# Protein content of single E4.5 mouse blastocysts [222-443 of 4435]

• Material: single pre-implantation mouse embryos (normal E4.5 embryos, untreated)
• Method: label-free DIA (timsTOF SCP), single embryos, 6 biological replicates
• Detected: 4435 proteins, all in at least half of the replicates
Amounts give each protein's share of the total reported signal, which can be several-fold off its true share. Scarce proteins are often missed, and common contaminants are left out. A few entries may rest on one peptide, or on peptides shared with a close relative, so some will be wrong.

| gene | accession | share (ppm) | found in |
| --- | --- | --- | --- |
| Arpc4 | P59999 | 820 | 6/6 |
| Anxa6 | P14824 | 820 | 6/6 |
| Cltc | Q68FD5 | 820 | 6/6 |
| Anp32b | Q9EST5 | 810 | 6/6 |
| Impdh1 | P50096 | 810 | 6/6 |
| Ahcy | P50247 | 800 | 6/6 |
| Sars1 | P26638 | 790 | 6/6 |
| Lamc1 | P02468 | 790 | 6/6 |
| Rap1a | P62835 | 790 | 6/6 |
| Sord | Q64442 | 790 | 6/6 |
| Tpm4 | Q6IRU2 | 780 | 6/6 |
| Coro1c | Q9WUM4 | 780 | 6/6 |
| Rps20 | P60867 | 780 | 6/6 |
| Sugt1 | Q9CX34 | 770 | 6/6 |
| Snx1 | Q9WV80 | 770 | 6/6 |
| Rpl6 | P47911 | 770 | 6/6 |
| Hnrnpc | Q9Z204 | 770 | 6/6 |
| Psma6 | Q9QUM9 | 770 | 6/6 |
| Vdac1 | Q60932 | 770 | 6/6 |
| Capzb | P47757 | 770 | 6/6 |
| Rpl18 | P35980 | 760 | 6/6 |
| Tmod3 | Q9JHJ0 | 760 | 6/6 |
| Cct6a | P80317 | 760 | 6/6 |
| Aco2 | Q99KI0 | 760 | 6/6 |
| Ptms | Q9D0J8 | 750 | 6/6 |
| Sarnp | Q9D1J3 | 750 | 6/6 |
| Atp5f1e | P56382 | 750 | 6/6 |
| Cox5a | P12787 | 750 | 6/6 |
| Actbl2 | Q8BFZ3 | 750 | 6/6 |
| Pebp1 | P70296 | 750 | 6/6 |
| Dld | O08749 | 740 | 6/6 |
| P4hb | P09103 | 740 | 6/6 |
| Lrpap1 | P55302 | 740 | 6/6 |
| Ywhaq | P68254 | 740 | 6/6 |
| Hnrnpab | Q99020 | 740 | 6/6 |
| Cdk1 | P11440 | 740 | 6/6 |
| Rbbp7 | Q60973 | 730 | 6/6 |
| Ddx5 | Q61656 | 720 | 6/6 |
| Rpl7 | P14148 | 720 | 6/6 |
| Psmc3 | O88685 | 720 | 6/6 |
| Acp1 | Q9D358 | 720 | 6/6 |
| H1-1 | P43275 | 720 | 6/6 |
| Krt19 | P19001 | 720 | 6/6 |
| Serbp1 | Q9CY58 | 710 | 6/6 |
| Clic4 | Q9QYB1 | 710 | 6/6 |
| Ahnak | E9Q616 | 710 | 6/6 |
| Atp6v1b2 | P62814 | 700 | 6/6 |
| Elavl1 | P70372 | 700 | 6/6 |
| Pgk1 | P09411 | 700 | 6/6 |
| Rps6 | P62754 | 700 | 6/6 |
| Psma1 | Q9R1P4 | 690 | 6/6 |
| Ywhab | Q9CQV8 | 690 | 6/6 |
| Rpl38 | Q9JJI8 | 680 | 6/6 |
| Psat1 | Q99K85 | 680 | 6/6 |
| Tardbp | Q921F2 | 680 | 6/6 |
| Psma2 | P49722 | 680 | 6/6 |
| G3bp1 | P97855 | 680 | 6/6 |
| Acaa2 | Q8BWT1 | 670 | 6/6 |
| Akr1a1 | Q9JII6 | 670 | 6/6 |
| Rpl8 | P62918 | 660 | 6/6 |
| Ranbp1 | P34022 | 660 | 6/6 |
| Myh10 | Q61879 | 660 | 6/6 |
| Eif4g1 | Q6NZJ6 | 660 | 6/6 |
| Rpia | P47968 | 660 | 6/6 |
| Ugp2 | Q91ZJ5 | 650 | 6/6 |
| Tufm | Q8BFR5 | 650 | 6/6 |
| Hint1 | P70349 | 650 | 6/6 |
| Cct5 | P80316 | 640 | 6/6 |
| Krt7 | Q9DCV7 | 640 | 6/6 |
| Pdha1 | P35486 | 640 | 6/6 |
| Capza2 | P47754 | 640 | 6/6 |
| Ruvbl1 | P60122 | 640 | 6/6 |
| Snu13 | Q9D0T1 | 640 | 6/6 |
| Ddah1 | Q9CWS0 | 630 | 6/6 |
| Ganab | Q8BHN3 | 630 | 6/6 |
| Slc25a3 | Q8VEM8 | 630 | 6/6 |
| Ruvbl2 | Q9WTM5 | 630 | 6/6 |
| Eif2s1 | Q6ZWX6 | 630 | 6/6 |
| Cdv3 | Q4VAA2 | 630 | 6/6 |
| Taldo1 | Q93092 | 620 | 6/6 |
| Cnn3 | Q9DAW9 | 620 | 6/6 |
| Trmt112 | Q9DCG9 | 620 | 6/6 |
| Etf1 | Q8BWY3 | 620 | 6/6 |
| Pcnp | Q6P8I4 | 620 | 6/6 |
| Ube2n | P61089 | 620 | 6/6 |
| Rpl26 | P61255 | 620 | 6/6 |
| Stmn1 | P54227 | 610 | 6/6 |
| Septin2 | P42208 | 610 | 6/6 |
| Rpl29 | P47915 | 610 | 6/6 |
| Cct3 | P80318 | 610 | 6/6 |
| Dlst | Q9D2G2 | 610 | 6/6 |
| Psma5 | Q9Z2U1 | 610 | 6/6 |
| Ptgr1 | Q91YR9 | 600 | 6/6 |
| Syncrip | Q7TMK9 | 600 | 6/6 |
| Idh1 | O88844 | 600 | 6/6 |
| Psmb4 | P99026 | 600 | 6/6 |
| Pih1d1 | Q9CQJ2 | 590 | 6/6 |
| Atox1 | O08997 | 590 | 6/6 |
| Uqcrfs1 | Q9CR68 | 590 | 6/6 |
| Fubp3 | A2AJ72 | 580 | 6/6 |
| Snx3 | O70492 | 580 | 6/6 |
| Rac1 | P63001 | 580 | 6/6 |
| Pgam1 | Q9DBJ1 | 580 | 6/6 |
| Ubqln1 | Q8R317 | 580 | 6/6 |
| Thrap3 | Q569Z6 | 580 | 6/6 |
| Rps2 | P25444 | 570 | 6/6 |
| Isyna1 | Q9JHU9 | 570 | 6/6 |
| Vapa | Q9WV55 | 570 | 6/6 |
| Eif3i | Q9QZD9 | 570 | 6/6 |
| Ogdh | Q60597 | 570 | 6/6 |
| Arpc3 | Q9JM76 | 570 | 6/6 |
| Ap2s1 | P62743 | 570 | 6/6 |
| Rps16 | P14131 | 560 | 6/6 |
| Igf2bp1 | O88477 | 560 | 6/6 |
| Coro1b | Q9WUM3 | 560 | 6/6 |
| Eloc | P83940 | 560 | 6/6 |
| Psmb2 | Q9R1P3 | 560 | 6/6 |
| Tspan8 | Q8R3G9 | 560 | 6/6 |
| Sod2 | P09671 | 550 | 6/6 |
| Rpl5 | P47962 | 550 | 6/6 |
| Sf1 | Q64213 | 550 | 6/6 |
| Psmd14 | O35593 | 550 | 6/6 |
| Glud1 | P26443 | 550 | 6/6 |
| Snx5 | Q9D8U8 | 550 | 6/6 |
| Tmsb10 | Q6ZWY8 | 550 | 6/6 |
| Hdac1 | O09106 | 550 | 6/6 |
| Acadl | P51174 | 550 | 6/6 |
| Uqcrc1 | Q9CZ13 | 550 | 6/6 |
| Hnrnpa0 | Q9CX86 | 550 | 6/6 |
| Rpl10a | P53026 | 540 | 6/6 |
| Snx2 | Q9CWK8 | 540 | 6/6 |
| Fubp1 | Q91WJ8 | 540 | 6/6 |
| Snrpd3 | P62320 | 540 | 6/6 |
| Alyref | O08583 | 540 | 6/6 |
| Hspb1 | P14602 | 540 | 6/6 |
| Nsfl1c | Q9CZ44 | 530 | 6/6 |
| Nid1 | P10493 | 530 | 6/6 |
| Rps7 | P62082 | 530 | 6/6 |
| Anxa7 | Q07076 | 530 | 6/6 |
| Ldha | P06151 | 530 | 6/6 |
| Niban1 | Q3UW53 | 530 | 6/6 |
| Ssr4 | Q62186 | 530 | 6/6 |
| Ube2m | P61082 | 530 | 6/6 |
| Arpc1b | Q9WV32 | 530 | 6/6 |
| Txnl1 | Q8CDN6 | 530 | 6/6 |
| Renbp | P82343 | 530 | 6/6 |
| Gsta1 | P13745 | 520 | 6/6 |
| Rbmxl1 | Q91VM5 | 520 | 6/6 |
| Rpl19 | P84099 | 520 | 6/6 |
| Znf207 | Q9JMD0 | 520 | 6/6 |
| Gm2a | Q60648 | 520 | 6/6 |
| Zyx | Q62523 | 520 | 6/6 |
| Phb2 | O35129 | 510 | 6/6 |
| Tpt1 | P63028 | 510 | 6/6 |
| Ahsa1 | Q8BK64 | 510 | 6/6 |
| Atp5pf | P97450 | 510 | 6/6 |
| Fbll1 | Q80WS3 | 510 | 6/6 |
| Psmd4 | O35226 | 510 | 6/6 |
| Tdrp | Q8C5P7 | 510 | 6/6 |
| Rtcb | Q99LF4 | 500 | 6/6 |
| Stip1 | Q60864 | 500 | 6/6 |
| Rps21 | Q9CQR2 | 500 | 6/6 |
| Dbi | P31786 | 500 | 6/6 |
| Get3 | O54984 | 500 | 6/6 |
| Nap1l1 | P28656 | 500 | 6/6 |
| H1-4 | P43274 | 490 | 6/6 |
| Ezr | P26040 | 490 | 6/6 |
| Pfdn2 | O70591 | 490 | 6/6 |
| Nudc | O35685 | 490 | 6/6 |
| Mapk1 | P63085 | 490 | 6/6 |
| Col4a2 | P08122 | 490 | 5/6 |
| Pdhb | Q9D051 | 490 | 6/6 |
| Eif4b | Q8BGD9 | 490 | 6/6 |
| Atic | Q9CWJ9 | 490 | 6/6 |
| Sumo1 | P63166 | 490 | 6/6 |
| Atp5pd | Q9DCX2 | 480 | 6/6 |
| Ubxn1 | Q922Y1 | 480 | 6/6 |
| Wdr1 | O88342 | 480 | 6/6 |
| Hdgf | P51859 | 480 | 6/6 |
| Mecr | Q9DCS3 | 480 | 6/6 |
| Nono | Q99K48 | 480 | 6/6 |
| Rps19 | Q9CZX8 | 480 | 6/6 |
| Prkcsh | O08795 | 480 | 6/6 |
| Immt | Q8CAQ8 | 480 | 6/6 |
| Atp6v1a | P50516 | 480 | 6/6 |
| Rps8 | P62242 | 470 | 6/6 |
| Txndc17 | Q9CQM5 | 470 | 6/6 |
| Mcm7 | Q61881 | 470 | 6/6 |
| Api5 | O35841 | 470 | 6/6 |
| Tubb3 | Q9ERD7 | 470 | 6/6 |
| Abhd14b | Q8VCR7 | 470 | 6/6 |
| Tmpo | Q61029 | 460 | 6/6 |
| Flna | Q8BTM8 | 460 | 6/6 |
| Ppp2cb | P62715 | 460 | 6/6 |
| Lgals3 | P16110 | 460 | 6/6 |
| F11r | O88792 | 460 | 6/6 |
| Mthfd1 | Q922D8 | 460 | 6/6 |
| Glipr2 | Q9CYL5 | 460 | 6/6 |
| Rnpep | Q8VCT3 | 460 | 6/6 |
| Pabpc1 | P29341 | 450 | 6/6 |
| Rps3a | P97351 | 450 | 6/6 |
| Tra2a | Q6PFR5 | 450 | 6/6 |
| Nucks1 | Q80XU3 | 450 | 6/6 |
| Ddx39a | Q8VDW0 | 450 | 6/6 |
| Rbpms | Q9WVB0 | 450 | 6/6 |
| Anxa3 | O35639 | 450 | 6/6 |
| Akr1b7 | P21300 | 450 | 6/6 |
| Hadhb | Q99JY0 | 450 | 6/6 |
| Pdlim1 | O70400 | 450 | 6/6 |
| Lsp1 | A2A6J4 | 450 | 6/6 |
| Hmga2 | P52927 | 450 | 6/6 |
| Havcr1 | Q5QNS5 | 450 | 6/6 |
| Paics | Q9DCL9 | 440 | 6/6 |
| Canx | P35564 | 440 | 6/6 |
| Pdia6 | Q922R8 | 440 | 6/6 |
| Asns | Q61024 | 440 | 6/6 |
| Pla2g4c | Q64GA5 | 440 | 6/6 |
| Fh | P97807 | 440 | 6/6 |
| Echs1 | Q8BH95 | 440 | 6/6 |
| Hpdl | Q8K248 | 440 | 6/6 |
| Pdlim5 | Q8CI51 | 440 | 6/6 |
| Oxsr1 | Q6P9R2 | 440 | 6/6 |